**Oryza sativa LOC_Os10g42110 – non-specific serine/threonine protein kinase [Q8S7N5]**

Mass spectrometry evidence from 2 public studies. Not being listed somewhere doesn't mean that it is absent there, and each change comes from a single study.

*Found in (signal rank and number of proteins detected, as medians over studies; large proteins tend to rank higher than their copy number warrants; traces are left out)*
shoot — #2000 of 4300 (1 study)
shoot (Oryza sativa with Rhizoctonia solani) — #2200 of 4300 (1 study)

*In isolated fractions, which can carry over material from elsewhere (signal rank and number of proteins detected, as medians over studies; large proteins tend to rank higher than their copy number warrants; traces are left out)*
etiolated seedling, plasma membrane — #140 of 1500 (1 study)
leaf, plasma membrane — #190 of 2000 (1 study)
leaf sheath, plasma membrane — #190 of 1900 (1 study)
shoot, extracellular vesicles (Oryza sativa with Rhizoctonia solani) — #390 of 3300 (1 study)
shoot, extracellular vesicles — #450 of 3900 (1 study)